Oryza sativa RPS20 – Small ribosomal subunit protein uS10

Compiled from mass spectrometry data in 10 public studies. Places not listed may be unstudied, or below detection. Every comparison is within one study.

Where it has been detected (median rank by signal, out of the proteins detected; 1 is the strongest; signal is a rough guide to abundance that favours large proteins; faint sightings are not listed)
leaf (Oryza sativa with Magnaporthe oryzae)	#100 of 2300 (1 study)
seed	#480 of 6000 (1 study)
leaf	#750 of 6800 (6 studies, 200 to 4400)
shoot	#800 of 4300 (1 study)
shoot (Oryza sativa with Rhizoctonia solani)	#820 of 4300 (1 study)
cultured cells	#610 of 1900 (1 study)
seedling	#1400 of 4200 (1 study)

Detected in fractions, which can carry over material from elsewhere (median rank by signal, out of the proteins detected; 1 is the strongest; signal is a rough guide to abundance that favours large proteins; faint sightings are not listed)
mature grain, starch granules	#190 of 1200 (1 study)

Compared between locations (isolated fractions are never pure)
seed vs leaf, in Oryza sativa: 1.5-fold higher (n=3)